dfr1 Dihydrofolate reductase in Schizosaccharomyces pombe

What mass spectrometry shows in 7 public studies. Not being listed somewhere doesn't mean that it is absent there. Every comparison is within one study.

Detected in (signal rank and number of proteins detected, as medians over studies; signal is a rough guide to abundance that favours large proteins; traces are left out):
- cultured cells; #270 of 1800 (4 studies, 160 to 310)

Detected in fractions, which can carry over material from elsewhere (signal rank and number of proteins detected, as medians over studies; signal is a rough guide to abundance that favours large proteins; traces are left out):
- cultured cells, culture medium; #200 of 2800 (1 study)

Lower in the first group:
- phosphate-free medium for 4 h vs before starvation [Schizosaccharomyces pombe whole-cell lysates]: 1.3x
- phosphate-free medium for 8 h vs before starvation [Schizosaccharomyces pombe whole-cell lysates]: 1.5x
- phosphate-free medium for 12 h vs before starvation [Schizosaccharomyces pombe whole-cell lysates]: 1.5x
- phosphate-free medium for 24 h vs before starvation [Schizosaccharomyces pombe whole-cell lysates]: 1.3x

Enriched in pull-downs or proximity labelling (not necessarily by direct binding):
- Epe1-GFP pull-down vs untagged control [anti-GFP pull-downs from Schizosaccharomyces pombe cells]: 2.5x (n=3)